glutaminase (GLS), Sus scrofa [A0A287BFF4]

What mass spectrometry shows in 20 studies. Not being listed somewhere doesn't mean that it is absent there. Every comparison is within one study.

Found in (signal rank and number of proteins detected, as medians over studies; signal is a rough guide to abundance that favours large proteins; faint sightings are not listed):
anterior pituitary cells | rank 95 of 6400 (1 study)
cerebral cortex | rank 220 of 4600 (1 study)
IPEC-J2 cells | rank 160 of 2000 (1 study)
caudate nucleus | rank 280 of 5100 (1 study)
IPEC-J2 cells (Sus scrofa with Salmonella enterica) | rank 220 of 2100 (1 study)
kidney | rank 350 of 3300 (1 study)
artery | rank 360 of 2100 (1 study)
pancreatic ductal organoids | rank 1100 of 8300 (1 study)
peripheral blood mononuclear cells | rank 800 of 2800 (1 study)
jejunum | rank 1200 of 3500 (1 study)
pituitary gland | rank 1700 of 6400 (1 study)
pancreas | rank 1700 of 6000 (1 study)
endometrium | rank 1600 of 5100 (1 study)
glomerulus | rank 820 of 1400 (1 study)
jejunum | rank 830 of 1300 (1 study)
right atrium | rank 1800 of 5200 (1 study)
lung lower lobe | rank 1600 of 3200 (1 study)
lung | rank 1900 of 4600 (1 study)
lung | rank 2300 of 6100 (1 study)
lung upper lobe | rank 1600 of 2900 (1 study)
left atrium | rank 2300 of 5200 (1 study)
left ventricle | rank 2300 of 5000 (1 study)
granulosa cells | rank 1800 of 3100 (1 study)
ileum | rank 1900 of 3300 (1 study)
right ventricle | rank 2500 of 5000 (1 study)
liver | rank 2700 of 5600 (1 study)
heart left ventricle | rank 2300 of 3500 (1 study)

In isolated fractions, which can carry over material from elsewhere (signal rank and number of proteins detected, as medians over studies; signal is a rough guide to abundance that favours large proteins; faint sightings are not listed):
artery, decellularized extracellular matrix | rank 120 of 2400 (1 study)

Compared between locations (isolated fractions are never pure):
jejunum vs proximal colon, in gastrointestinal mucus of adult pig: 1.4× higher (n=3)